DDX54 – ATP-dependent RNA helicase DDX54, Chlorocebus sabaeus [A0A0D9S421]

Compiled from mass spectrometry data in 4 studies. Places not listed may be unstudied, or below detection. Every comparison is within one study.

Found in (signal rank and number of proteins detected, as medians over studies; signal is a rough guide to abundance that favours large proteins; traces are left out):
• Vero E6 cells (Chlorocebus sabaeus with Severe acute respiratory syndrome coronavirus 2) [no. 1300 of 4400 (3 studies, 300 to 3800)]
• COS-7 cells [no. 1900 of 7900 (1 study)]
• Vero E6 cells [no. 2300 of 5100 (2 studies, 460 to 4100)]